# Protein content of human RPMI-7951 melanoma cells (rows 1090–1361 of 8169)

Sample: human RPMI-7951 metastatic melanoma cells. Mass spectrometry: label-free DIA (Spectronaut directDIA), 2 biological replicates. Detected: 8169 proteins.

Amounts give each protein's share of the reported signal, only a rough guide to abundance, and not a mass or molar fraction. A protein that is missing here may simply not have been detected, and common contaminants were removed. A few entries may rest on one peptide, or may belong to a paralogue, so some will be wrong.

rank	symbol	name	abundance (%)
1090	SAE1	SUMO-activating enzyme subunit 1	0.016
1091	CNDP2	Cytosolic non-specific dipeptidase	0.016
1092	NUCKS1	Nuclear ubiquitous casein and cyclin-dependent kinase substrate 1	0.016
1093	MGST3	Glutathione S-transferase 3, mitochondrial	0.016
1094	PARVA	Alpha-parvin	0.016
1095	HEXA	Beta-hexosaminidase subunit alpha	0.016
1096	TOMM70	Mitochondrial import receptor subunit TOM70	0.016
1097	ENO2	Gamma-enolase	0.016
1098	ADAR	Double-stranded RNA-specific adenosine deaminase	0.016
1099	HDAC1	Histone deacetylase 1	0.016
1100	COL6A2	Collagen alpha-2(VI) chain	0.016
1101	NRAS	GTPase NRas	0.016
1102	ATP6V1A	V-type proton ATPase catalytic subunit A	0.016
1103	PAK2	Serine/threonine-protein kinase PAK 2	0.016
1104	TWF2	Twinfilin-2	0.016
1105	SMC3	Structural maintenance of chromosomes protein 3	0.016
1106	SUCLA2	Succinate--CoA ligase [ADP-forming] subunit beta, mitochondrial	0.016
1107	EIF3J	Eukaryotic translation initiation factor 3 subunit J	0.016
1108	COPS4	COP9 signalosome complex subunit 4	0.016
1109	FH	Fumarate hydratase, mitochondrial	0.016
1110	VAMP3	Vesicle-associated membrane protein 3	0.016
1111	ELOC	Elongin-C	0.016
1112	JPT1	Jupiter microtubule associated homolog 1	0.016
1113	CACYBP	Calcyclin-binding protein	0.016
1114	CDV3	Protein CDV3 homolog	0.016
1115	AKR1C1	Aldo-keto reductase family 1 member C1	0.016
1116	NDUFAB1	Acyl carrier protein, mitochondrial	0.016
1117	COPS8	COP9 signalosome complex subunit 8	0.016
1118	NDUFA9	NADH dehydrogenase [ubiquinone] 1 alpha subcomplex subunit 9, mitochondrial	0.016
1119	HIBADH	3-hydroxyisobutyrate dehydrogenase, mitochondrial	0.016
1120	CD2AP	CD2-associated protein	0.016
1121	CSDE1	Cold shock domain-containing protein E1	0.016
1122	NNMT	Nicotinamide N-methyltransferase	0.016
1123	LUC7L3	Luc7-like protein 3	0.016
1124	SEC11A	Signal peptidase complex catalytic subunit SEC11A	0.016
1125	HARS1	Histidine--tRNA ligase, cytoplasmic	0.016
1126	EIF4EBP1	Eukaryotic translation initiation factor 4E-binding protein 1	0.015
1127	CDC42	Cell division control protein 42 homolog	0.015
1128	BOLA2	BolA-like protein 2	0.015
1129	CYFIP1	Cytoplasmic FMR1-interacting protein 1	0.015
1130	RO60	RNA-binding protein RO60	0.015
1131	SDHB	Succinate dehydrogenase [ubiquinone] iron-sulfur subunit, mitochondrial	0.015
1132	GOT1L1	Putative aspartate aminotransferase, cytoplasmic 2	0.015
1133	SNRPD1	Small nuclear ribonucleoprotein Sm D1	0.015
1134	SYNE2	Nesprin-2	0.015
1135	SGTA	Small glutamine-rich tetratricopeptide repeat-containing protein alpha	0.015
1136	HSPBP1	Hsp70-binding protein 1	0.015
1137	AKR1B10	Aldo-keto reductase family 1 member B10	0.015
1138	DR1	Protein Dr1	0.015
1139	DRAP1	Dr1-associated corepressor	0.015
1140	SCP2	Sterol carrier protein 2	0.015
1141	OGDH	2-oxoglutarate dehydrogenase complex component E1	0.015
1142	DLG1	Disks large homolog 1	0.015
1143	RAVER1	Ribonucleoprotein PTB-binding 1	0.015
1144	ARMCX1	Armadillo repeat-containing X-linked protein 1	0.015
1145	ENOPH1	Enolase-phosphatase E1	0.015
1146	RMDN3	Regulator of microtubule dynamics protein 3	0.015
1147	AP1B1	AP-1 complex subunit beta-1	0.015
1148	SEPHS1	Selenide, water dikinase 1	0.015
1149	ZYX	Zyxin	0.015
1150	NCBP1	Nuclear cap-binding protein subunit 1	0.015
1151	MRC2	C-type mannose receptor 2	0.015
1152	PSMD4	26S proteasome non-ATPase regulatory subunit 4	0.015
1153	PICALM	Phosphatidylinositol-binding clathrin assembly protein	0.015
1154	SAMHD1	Deoxynucleoside triphosphate triphosphohydrolase SAMHD1	0.015
1155	RER1	Protein RER1	0.015
1156	TSPO	Translocator protein	0.015
1157	GNG2	Guanine nucleotide-binding protein G(I)/G(S)/G(O) subunit gamma-2	0.015
1158	ARHGEF2	Rho guanine nucleotide exchange factor 2	0.015
1159	BCCIP	BRCA2 and CDKN1A-interacting protein	0.015
1160	LRRC47	Leucine-rich repeat-containing protein 47	0.015
1161	LRCH2	Leucine-rich repeat and calponin homology domain-containing protein 2	0.015
1162	WARS1	Tryptophan--tRNA ligase, cytoplasmic	0.015
1163	ARFGAP1	ADP-ribosylation factor GTPase-activating protein 1	0.015
1164	PFKM	ATP-dependent 6-phosphofructokinase, muscle type	0.015
1165	SPCS2	Signal peptidase complex subunit 2	0.015
1166	NIPSNAP2	Protein NipSnap homolog 2	0.015
1167	WIPF1	WAS/WASL-interacting protein family member 1	0.015
1168	IGF2BP3	Insulin-like growth factor 2 mRNA-binding protein 3	0.015
1169	DDX27	Probable ATP-dependent RNA helicase DDX27	0.015
1170	SART3	Spliceosome associated factor 3, U4/U6 recycling protein	0.015
1171	CRYZ	Quinone oxidoreductase	0.015
1172	RRS1	Ribosome biogenesis regulatory protein homolog	0.015
1173	SH2D4A	SH2 domain-containing protein 4A	0.015
1174	LPP	Lipoma-preferred partner	0.015
1175	PALM2AKAP2	PALM2-AKAP2 fusion protein	0.015
1176	UPF1	Regulator of nonsense transcripts 1	0.015
1177	GNG12	Guanine nucleotide-binding protein G(I)/G(S)/G(O) subunit gamma-12	0.015
1178	HMGB2	High mobility group protein B2	0.015
1179	RAB1A	Ras-related protein Rab-1A	0.015
1180	ATP2B1	Plasma membrane calcium-transporting ATPase 1	0.014
1181	LETM1	Mitochondrial proton/calcium exchanger protein	0.014
1182	ARPC1A	Actin-related protein 2/3 complex subunit 1A	0.014
1183	FLOT1	Flotillin-1	0.014
1184	FAF1	FAS-associated factor 1	0.014
1185	GTF2I	General transcription factor II-I	0.014
1186	GALNT2	Polypeptide N-acetylgalactosaminyltransferase 2	0.014
1187	LAMTOR1	Ragulator complex protein LAMTOR1	0.014
1188	VPS52	Vacuolar protein sorting-associated protein 52 homolog	0.014
1189	GBE1	1,4-alpha-glucan-branching enzyme	0.014
1190	IGF2R	Cation-independent mannose-6-phosphate receptor	0.014
1191	ISG20L2	Interferon-stimulated 20 kDa exonuclease-like 2	0.014
1192	TMEM167A	Protein kish-A	0.014
1193	PRPF4	U4/U6 small nuclear ribonucleoprotein Prp4	0.014
1194	PPP1R7	Protein phosphatase 1 regulatory subunit 7	0.014
1195	CSTB	Cystatin-B	0.014
1196	NUP98	Nuclear pore complex protein Nup98-Nup96	0.014
1197	CSRP1	Cysteine and glycine-rich protein 1	0.014
1198	XPOT	Exportin-T	0.014
1199	HAT1	Histone acetyltransferase type B catalytic subunit	0.014
1200	CLTB	Clathrin light chain B	0.014
1201	MRTO4	mRNA turnover protein 4 homolog	0.014
1202	AP1G1	AP-1 complex subunit gamma-1	0.014
1203	ASS1	Argininosuccinate synthase	0.014
1204	PRPF6	Pre-mRNA-processing factor 6	0.014
1205	NDUFS1	NADH-ubiquinone oxidoreductase 75 kDa subunit, mitochondrial	0.014
1206	LRRK1	Leucine-rich repeat serine/threonine-protein kinase 1	0.014
1207	SEPTIN10	Septin-10	0.014
1208	PAPSS1	Bifunctional 3'-phosphoadenosine 5'-phosphosulfate synthase 1	0.014
1209	ARPC5L	Actin-related protein 2/3 complex subunit 5-like protein	0.014
1210	SNX5	Sorting nexin-5	0.014
1211	CTNNBL1	Beta-catenin-like protein 1	0.014
1212	PQBP1	Polyglutamine-binding protein 1	0.014
1213	NDUFS8	NADH dehydrogenase [ubiquinone] iron-sulfur protein 8, mitochondrial	0.014
1214	CHCHD2	Coiled-coil-helix-coiled-coil-helix domain-containing protein 2	0.014
1215	NUP155	Nuclear pore complex protein Nup155	0.014
1216	MGST1	Microsomal glutathione S-transferase 1	0.014
1217	TRA2A	Transformer-2 protein homolog alpha	0.014
1218	SAP18	Histone deacetylase complex subunit SAP18	0.014
1219	BLMH	Bleomycin hydrolase	0.014
1220	WDR26	WD repeat-containing protein 26	0.014
1221	NEDD8	Ubiquitin-like protein NEDD8	0.014
1222	DARS2	Aspartate--tRNA ligase, mitochondrial	0.014
1223	SKIC2	Superkiller complex protein 2	0.014
1224	NDUFAF2	NADH dehydrogenase [ubiquinone] 1 alpha subcomplex assembly factor 2	0.014
1225	MBOAT7	Membrane-bound acylglycerophosphatidylinositol O-acyltransferase MBOAT7	0.014
1226	NIT2	Omega-amidase NIT2	0.014
1227	PNN	Pinin	0.014
1228	CHMP5	Charged multivesicular body protein 5	0.014
1229	FABP5	Fatty acid-binding protein 5	0.014
1230	PSMD9	26S proteasome non-ATPase regulatory subunit 9	0.014
1231	ERAP1	Endoplasmic reticulum aminopeptidase 1	0.014
1232	PSMB5	Proteasome subunit beta type-5	0.014
1233	SAMM50	Sorting and assembly machinery component 50 homolog	0.014
1234	OXCT1	Succinyl-CoA:3-ketoacid coenzyme A transferase 1, mitochondrial	0.014
1235	WDR77	Methylosome protein WDR77	0.014
1236	PFDN4	Prefoldin subunit 4	0.014
1237	PPA2	Inorganic pyrophosphatase 2, mitochondrial	0.014
1238	TSFM	Elongation factor Ts, mitochondrial	0.014
1239	DYNC1LI2	Cytoplasmic dynein 1 light intermediate chain 2	0.014
1240	RPA3	Replication protein A 14 kDa subunit	0.014
1241	GDI1	Rab GDP dissociation inhibitor alpha	0.014
1242	UBA3	NEDD8-activating enzyme E1 catalytic subunit	0.013
1243	RAB14	Ras-related protein Rab-14	0.013
1244	TAPBP	Tapasin	0.013
1245	ME2	NAD-dependent malic enzyme, mitochondrial	0.013
1246	TM9SF3	Transmembrane 9 superfamily member 3	0.013
1247	PRKAR1A	cAMP-dependent protein kinase type I-alpha regulatory subunit	0.013
1248	CPNE3	Copine-3	0.013
1249	UCHL5	Ubiquitin carboxyl-terminal hydrolase isozyme L5	0.013
1250	HSD17B11	Estradiol 17-beta-dehydrogenase 11	0.013
1251	GALK1	Galactokinase	0.013
1252	PYCR2	Pyrroline-5-carboxylate reductase 2	0.013
1253	TOMM34	Mitochondrial import receptor subunit TOM34	0.013
1254	STX7	Syntaxin-7	0.013
1255	HP1BP3	Heterochromatin protein 1-binding protein 3	0.013
1256	LIMS1	LIM and senescent cell antigen-like-containing domain protein 1	0.013
1257	GAR1	H/ACA ribonucleoprotein complex subunit 1	0.013
1258	TM9SF4	Transmembrane 9 superfamily member 4	0.013
1259	VPS26A	Vacuolar protein sorting-associated protein 26A	0.013
1260	NNT	NAD(P) transhydrogenase, mitochondrial	0.013
1261	CDC5L	Cell division cycle 5-like protein	0.013
1262	PRPF40A	Pre-mRNA-processing factor 40 homolog A	0.013
1263	PGM2	Phosphopentomutase	0.013
1264	DNAJB1	DnaJ homolog subfamily B member 1	0.013
1265	EIF2AK2	Interferon-induced, double-stranded RNA-activated protein kinase	0.013
1266	DDX46	Probable ATP-dependent RNA helicase DDX46	0.013
1267	VKORC1	Vitamin K epoxide reductase complex subunit 1	0.013
1268	NOP2	28S rRNA (cytosine(4447)-C(5))-methyltransferase	0.013
1269	ATP6V1E1	V-type proton ATPase subunit E 1	0.013
1270	FIP1L1	Pre-mRNA 3'-end-processing factor FIP1	0.013
1271	SLC25A12	Electrogenic aspartate/glutamate antiporter SLC25A12, mitochondrial	0.013
1272	SRRM1	Serine/arginine repetitive matrix protein 1	0.013
1273	MTA2	Metastasis-associated protein MTA2	0.013
1274	OTUB1	Ubiquitin thioesterase OTUB1	0.013
1275	ARHGEF1	Rho guanine nucleotide exchange factor 1	0.013
1276	SSR3	Translocon-associated protein subunit gamma	0.013
1277	TOP2B	DNA topoisomerase 2-beta	0.013
1278	NCKAP1	Nck-associated protein 1	0.013
1279	TCOF1	Treacle protein	0.013
1280	FAF2	FAS-associated factor 2	0.013
1281	FRMPD3	FERM and PDZ domain-containing protein 3	0.013
1282	ACAA1	3-ketoacyl-CoA thiolase, peroxisomal	0.013
1283	TMEM33	Transmembrane protein 33	0.013
1284	SMC1A	Structural maintenance of chromosomes protein 1A	0.013
1285	SURF4	Surfeit locus protein 4	0.013
1286	TOR1AIP1	Torsin-1A-interacting protein 1	0.013
1287	CCDC38	Coiled-coil domain-containing protein 38	0.013
1288	YBX3	Y-box-binding protein 3	0.013
1289	UBE4B	Ubiquitin conjugation factor E4 B	0.013
1290	MTAP	S-methyl-5'-thioadenosine phosphorylase	0.013
1291	ATG3	Ubiquitin-like-conjugating enzyme ATG3	0.013
1292	BCAS2	Pre-mRNA-splicing factor SPF27	0.013
1293	UBTF	Nucleolar transcription factor 1	0.013
1294	POLR2E	DNA-directed RNA polymerases I, II, and III subunit RPABC1	0.013
1295	NOMO1	BOS complex subunit NOMO1	0.013
1296	ALDH1A3	Retinaldehyde dehydrogenase 3	0.013
1297	BCAP31	B-cell receptor-associated protein 31	0.013
1298	RAB21	Ras-related protein Rab-21	0.013
1299	CNN2	Calponin-2	0.013
1300	NAA15	N-alpha-acetyltransferase 15, NatA auxiliary subunit	0.013
1301	RNPEP	Aminopeptidase B	0.013
1302	MLEC	Malectin	0.013
1303	CBX5	Chromobox protein homolog 5	0.013
1304	CCDC124	Coiled-coil domain-containing protein 124	0.013
1305	SF3B4	Splicing factor 3B subunit 4	0.013
1306	DBI	Acyl-CoA-binding protein	0.013
1307	PSPH	Phosphoserine phosphatase	0.013
1308	CHCHD3	MICOS complex subunit MIC19	0.013
1309	ALDOC	Fructose-bisphosphate aldolase C	0.013
1310	ARGLU1	Arginine and glutamate-rich protein 1	0.013
1311	TMA7	Translation machinery-associated protein 7	0.013
1312	DCPS	m7GpppX diphosphatase	0.013
1313	DNPEP	Aspartyl aminopeptidase	0.013
1314	ASB14	Ankyrin repeat and SOCS box protein 14	0.013
1315	SQOR	Sulfide:quinone oxidoreductase, mitochondrial	0.013
1316	RBM17	Splicing factor 45	0.013
1317	MSH6	DNA mismatch repair protein Msh6	0.013
1318	M6PR	Cation-dependent mannose-6-phosphate receptor	0.013
1319	MAP2K2	Dual specificity mitogen-activated protein kinase kinase 2	0.013
1320	AP3B1	AP-3 complex subunit beta-1	0.013
1321	TOP1	DNA topoisomerase 1	0.013
1322	PLCH1	1-phosphatidylinositol 4,5-bisphosphate phosphodiesterase eta-1	0.013
1323	RAB18	Ras-related protein Rab-18	0.013
1324	EIF1	Eukaryotic translation initiation factor 1	0.013
1325	NUP153	Nuclear pore complex protein Nup153	0.013
1326	HUWE1	E3 ubiquitin-protein ligase HUWE1	0.013
1327	NPC2	NPC intracellular cholesterol transporter 2	0.013
1328	ACOT1	Acyl-coenzyme A thioesterase 1	0.013
1329	FAM98A	Protein FAM98A	0.013
1330	TRIM25	E3 ubiquitin/ISG15 ligase TRIM25	0.013
1331	EIF1AY	Eukaryotic translation initiation factor 1A, Y-chromosomal	0.013
1332	KPNA3	Importin subunit alpha-4	0.013
1333	SEC24C	Protein transport protein Sec24C	0.013
1334	KIF21A	Kinesin-like protein KIF21A	0.013
1335	AP1M1	AP-1 complex subunit mu-1	0.012
1336	PRKAR2A	cAMP-dependent protein kinase type II-alpha regulatory subunit	0.012
1337	DNASE2	Deoxyribonuclease-2-alpha	0.012
1338	RBMS1	RNA-binding motif, single-stranded-interacting protein 1	0.012
1339	SMARCE1	SWI/SNF-related matrix-associated actin-dependent regulator of chromatin subfamily E member 1	0.012
1340	LAMP2	Lysosome-associated membrane glycoprotein 2	0.012
1341	PPP1R18	Phostensin	0.012
1342	BLVRB	Flavin reductase (NADPH)	0.012
1343	NDUFB11	NADH dehydrogenase [ubiquinone] 1 beta subcomplex subunit 11, mitochondrial	0.012
1344	FAM3C	Protein FAM3C	0.012
1345	C11orf68	UPF0696 protein C11orf68	0.012
1346	CHERP	Calcium homeostasis endoplasmic reticulum protein	0.012
1347	PMPCB	Mitochondrial-processing peptidase subunit beta	0.012
1348	LAMC1	Laminin subunit gamma-1	0.012
1349	PTPA	Serine/threonine-protein phosphatase 2A activator	0.012
1350	LIMA1	LIM domain and actin-binding protein 1	0.012
1351	TRPV2	Transient receptor potential cation channel subfamily V member 2	0.012
1352	HEATR1	HEAT repeat-containing protein 1	0.012
1353	SH3KBP1	SH3 domain-containing kinase-binding protein 1	0.012
1354	EHD2	EH domain-containing protein 2	0.012
1355	PDIA5	Protein disulfide-isomerase A5	0.012
1356	NCBP2	Nuclear cap-binding protein subunit 2	0.012
1357	VAPB	Vesicle-associated membrane protein-associated protein B/C	0.012
1358	GSS	Glutathione synthetase	0.012
1359	SUGT1	Protein SGT1 homolog	0.012
1360	PRKACA	cAMP-dependent protein kinase catalytic subunit alpha	0.012
1361	PPCS	Phosphopantothenate--cysteine ligase	0.012